# Rbx1 – cullin-RING-type E3 NEDD8 transferase in Rattus norvegicus

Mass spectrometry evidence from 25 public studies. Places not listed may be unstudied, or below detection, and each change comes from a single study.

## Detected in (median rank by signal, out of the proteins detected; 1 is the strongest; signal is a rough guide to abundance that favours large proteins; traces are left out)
• cultured neuronal cells | rank 820 of 6300 (1 study)
• cerebral cortex | rank 790 of 3900 (1 study)
• testis | rank 1400 of 4400 (2 studies, 1300 to 1500)
• trigeminal ganglion | rank 1500 of 4800 (1 study)
• bone marrow mesenchymal stromal cells | rank 1900 of 7300 (1 study)
• INS-1E cells | rank 2200 of 10000 (1 study)
• spermatocytes | rank 1700 of 4300 (1 study)
• spermatids | rank 1700 of 4200 (1 study)
• brain | rank 1900 of 5200 (2 studies, 1500 to 2400)
• NR8383 cells | rank 2300 of 6000 (1 study)
• heart left ventricle | rank 1700 of 3300 (2 studies, 1600 to 1800)
• cardiomyocytes | rank 1900 of 4000 (1 study)
• right ventricle | rank 2300 of 5300 (1 study)
• kidney | rank 2500 of 6500 (2 studies, 2400 to 2700)
• PC12 cells | rank 1900 of 3600 (1 study)
• hippocampus | rank 2500 of 6400 (4 studies, 490 to 3800)
• skeletal muscle | rank 2000 of 3400 (1 study)
• R28 cells | rank 2300 of 4200 (1 study)
• Sertoli cells | rank 2400 of 4400 (1 study)
• atrial cardiomyocytes | rank 2500 of 4400 (1 study)
• right atrium | rank 2900 of 5700 (1 study)
• left atrium | rank 3000 of 5600 (1 study)
• left ventricle | rank 3000 of 5400 (1 study)
• kidney tubules | rank 3700 of 5900 (1 study)
• lung | rank 4700 of 7600 (2 studies, 2700 to 6700)
• glomerulus | rank 4300 of 6200 (1 study)

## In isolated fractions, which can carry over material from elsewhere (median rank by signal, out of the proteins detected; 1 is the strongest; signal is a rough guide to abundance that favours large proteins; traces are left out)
• brain, synaptic vesicles | rank 910 of 3200 (1 study)
• INS-1E cells, cytoplasm | rank 1700 of 6800 (1 study)

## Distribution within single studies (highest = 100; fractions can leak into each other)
• right ventricle 100, left atrium 57, right atrium 55, left ventricle 44
• testis 100, skeletal muscle 42, kidney 34, lung 31
• fractions of INS-1E cells: cytoplasm 100, whole 64, nucleus 33, membranes 6

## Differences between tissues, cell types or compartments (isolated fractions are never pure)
• Rattus norvegicus INS-1E cells | membrane fraction vs total lysate | 13-fold lower (n=3)
• Rattus norvegicus INS-1E cells | nucleus vs total lysate | 2-fold lower (n=3)
• heart tissue of rats | right atrium vs right ventricle | 1.8-fold lower (n=3)
• Rattus norvegicus | testis vs kidney | 3-fold higher (n=4)